## LOC100284372 – Nascent polypeptide-associated complex subunit beta, Zea mays [B4FL49]

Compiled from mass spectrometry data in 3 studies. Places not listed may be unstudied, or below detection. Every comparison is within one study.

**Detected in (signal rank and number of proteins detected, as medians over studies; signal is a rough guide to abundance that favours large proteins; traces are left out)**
  leaf (Zea mays with Bipolaris maydis): no. 210 of 680 (1 study)
  leaf: no. 880 of 1700 (1 study)
  root: no. 2800 of 5200 (1 study)

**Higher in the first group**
  roots of greenhouse-grown maize plants inoculated with Andropogon virginicus soil rhizobiota | live vs autoclaved Andropogon inoculum, both under drought | 2x (n=3)

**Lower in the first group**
  roots of greenhouse-grown maize plants inoculated with Andropogon virginicus soil rhizobiota | drought (40% field capacity) vs ambient moisture (80% field capacity), both with autoclaved inoculum | 1.8x (n=3)